== LOC106608112 (Alpha-1-antitrypsin homolog) in Salmo salar ==

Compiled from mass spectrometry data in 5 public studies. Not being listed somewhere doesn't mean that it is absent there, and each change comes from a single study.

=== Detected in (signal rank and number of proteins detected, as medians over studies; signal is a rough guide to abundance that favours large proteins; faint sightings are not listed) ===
• blood plasma	rank 17 of 370 (1 study)
• blood serum	rank 26 of 440 (1 study)
• pituitary gland	rank 250 of 9400 (1 study)
• foodcrust	rank 68 of 190 (1 study)
• telencephalon	rank 500 of 9700 (1 study)
• medulla oblongata	rank 580 of 9100 (1 study)
• optic tectum	rank 720 of 9400 (1 study)
• cerebellum	rank 780 of 9300 (1 study)
• skin mucus	rank 250 of 860 (1 study)